## Bacillus subtilis trxB Thioredoxin reductase

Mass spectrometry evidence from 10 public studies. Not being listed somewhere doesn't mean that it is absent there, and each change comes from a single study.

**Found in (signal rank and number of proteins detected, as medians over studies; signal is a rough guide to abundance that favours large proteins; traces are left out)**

spores and germinating cells | #170 of 1500 (1 study)
pellicle biofilm | #440 of 2500 (1 study)
cultured cells | #380 of 1700 (7 studies, 160 to 580)
spores | #340 of 1300 (1 study)

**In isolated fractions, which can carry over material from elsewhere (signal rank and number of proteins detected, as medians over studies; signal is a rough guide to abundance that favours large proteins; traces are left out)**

cultured cells, soluble fraction | #210 of 1700 (1 study)

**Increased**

3% ethanol (60 min) vs untreated [Bacillus subtilis PY79 wild-type cells]: 2.5x (n=3)
3% ethanol (60 min) vs untreated, in stressosome deletion strain [Bacillus subtilis PY79 cells with clean deletion of rsbRA-rsbS and all other stressosome components]: 2.5x (n=3)
3% ethanol (60 min) vs untreated, in rsbRA/rsbS stop-codon strain [Bacillus subtilis PY79 cells with stop codons in rsbRA and rsbS and deletion of other stressosome components]: 2.2x (n=3)
15 min at 54 °C vs before heat shock, ymcA deletion [Bacillus subtilis cultures grown in LB medium at 37 °C]: 1.9x (n=3)
30 min at 54 °C vs before heat shock, ymcA deletion [Bacillus subtilis cultures grown in LB medium at 37 °C]: 1.9x (n=3)
60 min at 54 °C vs before heat shock, ymcA deletion [Bacillus subtilis cultures grown in LB medium at 37 °C]: 1.6x (n=3)